Title: Mus musculus Spring1 (SREBP regulating gene protein)

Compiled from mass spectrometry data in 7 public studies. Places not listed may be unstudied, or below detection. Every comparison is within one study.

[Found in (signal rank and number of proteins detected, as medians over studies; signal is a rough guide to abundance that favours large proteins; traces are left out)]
- cerebrospinal fluid: no. 460 of 1800 (5 studies, 400 to 960)
- Th2 cells: no. 4500 of 7100 (1 study)

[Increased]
- IL-4 vs untreated — cultured primary mouse mast cells — 2× (n=4)
- IgE and IL-4 vs untreated — cultured primary mouse mast cells — 1.9× (n=4)
- IL-4 and IL-33 vs untreated — cultured primary mouse mast cells — 2.1× (n=4)
- IgE, IL-4 and IL-33 vs untreated — cultured primary mouse mast cells — 1.5× (n=4)